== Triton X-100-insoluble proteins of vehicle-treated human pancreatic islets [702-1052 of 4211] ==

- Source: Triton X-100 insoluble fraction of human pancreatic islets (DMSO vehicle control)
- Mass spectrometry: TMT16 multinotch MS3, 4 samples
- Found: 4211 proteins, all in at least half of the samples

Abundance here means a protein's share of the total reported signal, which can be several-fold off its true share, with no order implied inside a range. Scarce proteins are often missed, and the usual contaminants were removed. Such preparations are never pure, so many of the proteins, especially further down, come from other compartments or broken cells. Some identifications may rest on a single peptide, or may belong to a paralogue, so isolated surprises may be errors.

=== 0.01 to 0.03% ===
gene	protein name
AAAS	Aladin
ABHD12	Lysophosphatidylserine lipase ABHD12
ACADVL	Very long-chain specific acyl-CoA dehydrogenase, mitochondrial
ACAT1	Acetyl-CoA acetyltransferase, mitochondrial
ACLY	ATP-citrate synthase
ACTL6A	Actin-like protein 6A
ADD1	Alpha-adducin
ADD3	Gamma-adducin
AEBP1	Adipocyte enhancer-binding protein 1
AFDN	Afadin
AGL	Glycogen debranching enzyme
AKR1C3	Aldo-keto reductase family 1 member C3
ALDOC	Fructose-bisphosphate aldolase C
ANXA5	Annexin A5
ANXA6	Annexin A6
AP2A2	AP-2 complex subunit alpha-2
AP2S1	AP-2 complex subunit sigma
API5	Apoptosis inhibitor 5
ARGLU1	Arginine and glutamate-rich protein 1
ARMCX1	Armadillo repeat-containing X-linked protein 1
ARVCF	Splicing regulator ARVCF
ASCC3	Activating signal cointegrator 1 complex subunit 3
ATP5MF	ATP synthase F(0) complex subunit f, mitochondrial
ATP6AP2	Renin receptor
ATP9A	Probable phospholipid-transporting ATPase IIA
ATRX	Transcriptional regulator ATRX
BCAS2	Pre-mRNA-splicing factor SPF27
BMI1	Polycomb complex protein BMI-1
BOP1	Ribosome biogenesis protein BOP1
BUB3	Mitotic checkpoint protein BUB3
C3	Complement C3
C5orf24	UPF0461 protein C5orf24
CAAP1	Caspase activity and apoptosis inhibitor 1
CACNA2D2	Voltage-dependent calcium channel subunit alpha-2/delta-2
CAMK2D	Calcium/calmodulin-dependent protein kinase type II subunit delta
CAPZA1	F-actin-capping protein subunit alpha-1
CAVIN2	Caveolae-associated protein 2
CAVIN3	Caveolae-associated protein 3
CBX1	Chromobox protein homolog 1
CCDC86	Coiled-coil domain-containing protein 86
CCT3	T-complex protein 1 subunit gamma
CCT4	T-complex protein 1 subunit delta
CD14	Monocyte differentiation antigen CD14
CD44	CD44 antigen
CDC27	Cell division cycle protein 27 homolog
CDC40	Pre-mRNA-processing factor 17
CDC42	Cell division control protein 42 homolog
CEACAM7	Cell adhesion molecule CEACAM7
CEBPZ	CCAAT/enhancer-binding protein zeta
CENPV	Centromere protein V
CETN2	Centrin-2
CHD4	Chromodomain-helicase-DNA-binding protein 4
CHGA	Chromogranin-A
CHID1	Chitinase domain-containing protein 1
CKAP5	Cytoskeleton-associated protein 5
CLINT1	Clathrin interactor 1
CNP	2',3'-cyclic-nucleotide 3'-phosphodiesterase
COIL	Coilin
COL15A1	Collagen alpha-1(XV) chain
COL6A6	Collagen alpha-6(VI) chain
COX4I1	Cytochrome c oxidase subunit 4 isoform 1, mitochondrial
COX5A	Cytochrome c oxidase subunit 5A, mitochondrial
COX7A2	Cytochrome c oxidase subunit 7A2, mitochondrial
CPSF2	Cleavage and polyadenylation specificity factor subunit 2
CPSF3	Cleavage and polyadenylation specificity factor subunit 3
CPSF4	Cleavage and polyadenylation specificity factor subunit 4
CRIP2	Cysteine-rich protein 2
CSTF2T	Cleavage stimulation factor subunit 2 tau variant
CUL4B	Cullin-4B
CYB5R3	NADH-cytochrome b5 reductase 3
CYC1	Cytochrome c1, heme protein, mitochondrial
DAG1	Dystroglycan 1
DARS1	Aspartate--tRNA ligase, cytoplasmic
DDOST	Dolichyl-diphosphooligosaccharide--protein glycosyltransferase 48 kDa subunit
DDX18	ATP-dependent RNA helicase DDX18
DDX47	Probable ATP-dependent RNA helicase DDX47
DDX6	Probable ATP-dependent RNA helicase DDX6
DECR1	2,4-dienoyl-CoA reductase [(3E)-enoyl-CoA-producing], mitochondrial
DEK	Protein DEK
DLAT	Dihydrolipoyllysine-residue acetyltransferase component of pyruvate dehydrogenase complex, mitochondrial
DLD	Dihydrolipoyl dehydrogenase, mitochondrial
DNAJA1	DnaJ homolog subfamily A member 1
DNAJB6	DnaJ homolog subfamily B member 6
DNAJB9	DnaJ homolog subfamily B member 9
DNAJC19	Mitochondrial import inner membrane translocase subunit TIM14
DNAJC8	DnaJ homolog subfamily C member 8
DNTTIP2	Deoxynucleotidyltransferase terminal-interacting protein 2
DSTN	Destrin
EBNA1BP2	Probable rRNA-processing protein EBP2
ECHS1	Enoyl-CoA hydratase, mitochondrial
EEF1G	Elongation factor 1-gamma
EIF2AK2	Interferon-induced, double-stranded RNA-activated protein kinase
EIF4G1	Eukaryotic translation initiation factor 4 gamma 1
EIF6	Eukaryotic translation initiation factor 6
EPB41L3	Band 4.1-like protein 3
EPPK1	Epiplakin
ERCC3	General transcription and DNA repair factor IIH helicase/translocase subunit XPB
ERO1B	ERO1-like protein beta
ETFA	Electron transfer flavoprotein subunit alpha, mitochondrial
ETFB	Electron transfer flavoprotein subunit beta
FAM120A	Constitutive coactivator of PPAR-gamma-like protein 1
FAM98A	Protein FAM98A
FARP1	FERM, ARHGEF and pleckstrin domain-containing protein 1
FKBP11	Peptidyl-prolyl cis-trans isomerase FKBP11
FLII	Protein flightless-1 homolog
FTL	Ferritin light chain
FTSJ3	pre-rRNA 2'-O-ribose RNA methyltransferase FTSJ3
G3BP1	Ras GTPase-activating protein-binding protein 1
GANAB	Neutral alpha-glucosidase AB
GFM1	Elongation factor G, mitochondrial
GLG1	Golgi apparatus protein 1
GNAI1	Guanine nucleotide-binding protein G(i) subunit alpha-1
GNAZ	Guanine nucleotide-binding protein G(z) subunit alpha
GNG4	Guanine nucleotide-binding protein G(I)/G(S)/G(O) subunit gamma-4
GTPBP4	GTP-binding protein 4
HACD3	Very-long-chain (3R)-3-hydroxyacyl-CoA dehydratase 3
HBA1	Hemoglobin subunit alpha
HBB	Hemoglobin subunit beta
HEATR1	HEAT repeat-containing protein 1
HSD17B10	3-hydroxyacyl-CoA dehydrogenase type-2
HSP90AA1	Heat shock protein HSP 90-alpha
ILK	Scaffold protein ILK
ITPR3	Inositol 1,4,5-trisphosphate-gated calcium channel ITPR3
KDM6A	Lysine-specific demethylase 6A
KHDRBS3	KH domain-containing, RNA-binding, signal transduction-associated protein 3
KIAA1671	Uncharacterized protein KIAA1671
KLC2	Kinesin light chain 2
LAD1	Ladinin-1
LAMB1	Laminin subunit beta-1
LAMC1	Laminin subunit gamma-1
LARS1	Leucine--tRNA ligase, cytoplasmic
LGALS3	Galectin-3
LGALS3BP	Galectin-3-binding protein
LGALS4	Galectin-4
LIMCH1	LIM and calponin homology domains-containing protein 1
LIN7C	Protein lin-7 homolog C
LRBA	Lipopolysaccharide-responsive and beige-like anchor protein
LSAMP	Limbic system-associated membrane protein
LSM5	U6 snRNA-associated Sm-like protein LSm5
LSM7	U6 snRNA-associated Sm-like protein LSm7
MACF1	Microtubule-actin cross-linking factor 1, isoforms 1/2/3/4/5
MAP2	Microtubule-associated protein 2
MAP7	Ensconsin
MARK2	Serine/threonine-protein kinase MARK2
MBD1	Methyl-CpG-binding domain protein 1
MDH2	Malate dehydrogenase, mitochondrial
MEAF6	Chromatin modification-related protein MEAF6
MFAP1	Microfibrillar-associated protein 1
MSI2	RNA-binding protein Musashi homolog 2
MTA2	Metastasis-associated protein MTA2
MTCH2	Mitochondrial carrier homolog 2
MTREX	Exosome RNA helicase MTR4
MYBBP1A	Myb-binding protein 1A
MYO1E	Unconventional myosin-Ie
NAT10	RNA cytidine acetyltransferase
NCBP3	Nuclear cap-binding protein subunit 3
NEFM	Neurofilament medium polypeptide
NID2	Nidogen-2
NME2	Nucleoside diphosphate kinase B
NOC3L	Nucleolar complex protein 3 homolog
NOC4L	Nucleolar complex protein 4 homolog
NOL11	Nucleolar protein 11
NUCKS1	Nuclear ubiquitous casein and cyclin-dependent kinase substrate 1
NUDT16L1	Tudor-interacting repair regulator protein
NUP107	Nuclear pore complex protein Nup107
NUP37	Nucleoporin Nup37
NUP43	Nucleoporin Nup43
NUP54	Nucleoporin p54
NUP85	Nuclear pore complex protein Nup85
NUP88	Nuclear pore complex protein Nup88
OGDH	2-oxoglutarate dehydrogenase complex component E1
PAK1IP1	p21-activated protein kinase-interacting protein 1
PAM	Peptidyl-glycine alpha-amidating monooxygenase
PAM16	Mitochondrial import inner membrane translocase subunit TIM16
PAX6	Paired box protein Pax-6
PDCD11	Protein RRP5 homolog
PDHA1	Pyruvate dehydrogenase E1 component subunit alpha, somatic form, mitochondrial
PDIA5	Protein disulfide-isomerase A5
PDIA6	Protein disulfide-isomerase A6
PDLIM5	PDZ and LIM domain protein 5
PES1	Pescadillo homolog
PFN1	Profilin-1
PGK1	Phosphoglycerate kinase 1
PHB1	Prohibitin 1
PHB2	Prohibitin-2
PHC2	Polyhomeotic-like protein 2
PHC3	Polyhomeotic-like protein 3
PHF14	PHD finger protein 14
PHF2	Lysine-specific demethylase PHF2
PHF3	PHD finger protein 3
PHRF1	PHD and RING finger domain-containing protein 1
PKM	Pyruvate kinase PKM
PLD1	Phospholipase D1
PLOD3	Multifunctional procollagen lysine hydroxylase and glycosyltransferase LH3
PLRG1	Pleiotropic regulator 1
PM20D2	Xaa-Arg dipeptidase
POF1B	Protein POF1B
POLDIP3	Polymerase delta-interacting protein 3
POLR2A	DNA-directed RNA polymerase II subunit RPB1
POLR2B	DNA-directed RNA polymerase II subunit RPB2
POLR2C	DNA-directed RNA polymerase II subunit RPB3
POLR2E	DNA-directed RNA polymerases I, II, and III subunit RPABC1
POLR2H	DNA-directed RNA polymerases I, II, and III subunit RPABC3
POLR2L	DNA-directed RNA polymerases I, II, and III subunit RPABC5
POSTN	Periostin
PPAN	Suppressor of SWI4 1 homolog
PPP1CA	Serine/threonine-protein phosphatase PP1-alpha catalytic subunit
PPP1CC	Serine/threonine-protein phosphatase PP1-gamma catalytic subunit
PPP1R12A	Protein phosphatase 1 regulatory subunit 12A
PPP1R9A	Neurabin-1
PPP2R1A	Serine/threonine-protein phosphatase 2A 65 kDa regulatory subunit A alpha isoform
PRDX2	Peroxiredoxin-2
PRDX3	Thioredoxin-dependent peroxide reductase, mitochondrial
PRDX6	Peroxiredoxin-6
PRKCSH	Glucosidase 2 subunit beta
PRKDC	DNA-dependent protein kinase catalytic subunit
PROX1	Prospero homeobox protein 1
PRPS1	Ribose-phosphate pyrophosphokinase 1
PSMD2	26S proteasome non-ATPase regulatory subunit 2
PSPC1	Paraspeckle component 1
PTBP3	Polypyrimidine tract-binding protein 3
PTGES3	Prostaglandin E synthase 3
PTPRN	Receptor-type tyrosine-protein phosphatase-like N
PUF60	Poly(U)-binding-splicing factor PUF60
RAB10	Ras-related protein Rab-10
RAB11A	Ras-related protein Rab-11A
RAB2A	Ras-related protein Rab-2A
RAB5C	Ras-related protein Rab-5C
RACK1	Small ribosomal subunit protein RACK1
RALA	Ras-related protein Ral-A
RAP1A	Ras-related protein Rap-1A
RBM10	RNA-binding protein 10
RBM15	RNA-binding protein 15
RBM22	Pre-mRNA-splicing factor RBM22
RBM4	RNA-binding protein 4
RBM42	RNA-binding protein 42
RBM5	RNA-binding protein 5
RCL1	RNA 3'-terminal phosphate cyclase-like protein
RCN1	Reticulocalbin-1
RCN2	Reticulocalbin-2
RFC1	Replication factor C subunit 1
RHOA	Transforming protein RhoA
RNF2	E3 ubiquitin-protein ligase RING2
RPF2	Ribosome production factor 2 homolog
RPH3AL	Rab effector Noc2
RPL36	Large ribosomal subunit protein eL36
RPL36A	Large ribosomal subunit protein eL42
RPL37	Large ribosomal subunit protein eL37
RPN1	Dolichyl-diphosphooligosaccharide--protein glycosyltransferase subunit 1
RPN2	Dolichyl-diphosphooligosaccharide--protein glycosyltransferase subunit 2
RPRD1B	Regulation of nuclear pre-mRNA domain-containing protein 1B
RPS21	Small ribosomal subunit protein eS21
RRP12	RRP12-like protein
RRP15	RRP15-like protein
S100A9	Protein S100-A9
SAMM50	Sorting and assembly machinery component 50 homolog
SAR1A	Small COPII coat GTPase SAR1A
SCAF11	Protein SCAF11
SCG5	Neuroendocrine protein 7B2
SCRIB	Protein scribble homolog
SDE2	Splicing regulator SDE2
SEC16A	Protein transport protein Sec16A
SEC23B	Protein transport protein Sec23B
SELENOH	Selenoprotein H
SERBP1	SERPINE1 mRNA-binding protein 1
SERPINB1	Leukocyte elastase inhibitor
SETD2	Histone-lysine N-methyltransferase SETD2
SF3A2	Splicing factor 3A subunit 2
SKP1	S-phase kinase-associated protein 1
SLC25A10	Mitochondrial dicarboxylate carrier
SLC25A12	Electrogenic aspartate/glutamate antiporter SLC25A12, mitochondrial
SMARCA1	SWI/SNF-related matrix-associated actin-dependent regulator of chromatin subfamily A member 1
SMARCC2	SWI/SNF complex subunit SMARCC2
SMCHD1	Structural maintenance of chromosomes flexible hinge domain-containing protein 1
SND1	Staphylococcal nuclease domain-containing protein 1
SNRPC	U1 small nuclear ribonucleoprotein C
SNTB2	Beta-2-syntrophin
SNX9	Sorting nexin-9
SORBS1	Sorbin and SH3 domain-containing protein 1
SRCIN1	SRC kinase signaling inhibitor 1
SRPRB	Signal recognition particle receptor subunit beta
SRRM1	Serine/arginine repetitive matrix protein 1
SSB	Lupus La protein
SSR1	Translocon-associated protein subunit alpha
STAG2	Cohesin subunit SA-2
STRBP	Spermatid perinuclear RNA-binding protein
SUPT16H	FACT complex subunit SPT16
SUPT6H	Transcription elongation factor SPT6
SURF4	Surfeit locus protein 4
SYT7	Synaptotagmin-7
TAGLN3	Transgelin-3
TASOR	Protein TASOR
TBL3	Transducin beta-like protein 3
TFAM	Transcription factor A, mitochondrial
THOC1	THO complex subunit 1
THOC3	THO complex subunit 3
THOC5	THO complex subunit 5
THOC6	THO complex subunit 6
THOC7	THO complex subunit 7
THYN1	Thymocyte nuclear protein 1
TIMP3	Metalloproteinase inhibitor 3
TJP1	Tight junction protein 1
TMED7	Transmembrane emp24 domain-containing protein 7
TMOD3	Tropomodulin-3
TNC	Tenascin
TNPO1	Transportin-1
TNS1	Tensin-1
TOMM70	Mitochondrial import receptor subunit TOM70
TPI1	Triosephosphate isomerase
TXNL4A	Thioredoxin-like protein 4A
UBA1	Ubiquitin-like modifier-activating enzyme 1
UBE2I	SUMO-conjugating enzyme UBC9
UBR5	E3 ubiquitin-protein ligase UBR5
UQCRFS1	Cytochrome b-c1 complex subunit Rieske, mitochondrial
UQCRQ	Cytochrome b-c1 complex subunit 8
URB1	Nucleolar pre-ribosomal-associated protein 1
USP39	Ubiquitin carboxyl-terminal hydrolase 39
USP9X	Ubiquitin carboxyl-terminal hydrolase 9X
UTP11	Probable U3 small nucleolar RNA-associated protein 11
UTP18	U3 small nucleolar RNA-associated protein 18 homolog
UTRN	Utrophin
VCP	Transitional endoplasmic reticulum ATPase
VIL1	Villin-1
VPS35	Vacuolar protein sorting-associated protein 35
VWA1	von Willebrand factor A domain-containing protein 1
WBP11	WW domain-binding protein 11
WDR12	Ribosome biogenesis protein WDR12
WDR3	WD repeat-containing protein 3
WDR33	pre-mRNA 3' end processing protein WDR33
WDR36	WD repeat-containing protein 36
WDR43	WD repeat-containing protein 43
WDR5	WD repeat-containing protein 5
WDR75	WD repeat-containing protein 75
WNT4	Protein Wnt-4
WTAP	Pre-mRNA-splicing regulator WTAP
YBX1	Y-box-binding protein 1
YWHAB	14-3-3 protein beta/alpha
YWHAG	14-3-3 protein gamma
ZBBX	Zinc finger B-box domain-containing protein 1
ZC3H11A	Zinc finger CCCH domain-containing protein 11A
ZNF598	E3 ubiquitin-protein ligase ZNF598

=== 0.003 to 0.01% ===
gene	description
DHX30	ATP-dependent RNA helicase DHX30
GDF15	Growth/differentiation factor 15
GPNMB	Transmembrane glycoprotein NMB
LLGL2	LLGL scribble cell polarity complex component 2
MAFG	Transcription factor MafG
PUM3	Pumilio homolog 3
S100A6	Protein S100-A6
SMARCA2	SWI/SNF-related matrix-associated actin-dependent regulator of chromatin subfamily A member 2
TEX10	Testis-expressed protein 10
UQCRB	Cytochrome b-c1 complex subunit 7